== Rho GTPase activating protein at 18B, isoform C (RhoGAP18B), Drosophila melanogaster ==

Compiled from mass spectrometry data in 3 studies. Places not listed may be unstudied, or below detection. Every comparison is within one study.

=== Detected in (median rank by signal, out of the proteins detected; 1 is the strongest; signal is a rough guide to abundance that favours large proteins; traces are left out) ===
• S2R+ cells [rank 890 of 4200 (1 study)]
• prepupa [rank 2900 of 6900 (1 study)]

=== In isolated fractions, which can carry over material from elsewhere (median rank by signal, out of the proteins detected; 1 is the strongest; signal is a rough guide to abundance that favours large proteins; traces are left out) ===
• S2 cells, lipid droplets [rank 590 of 4100 (1 study)]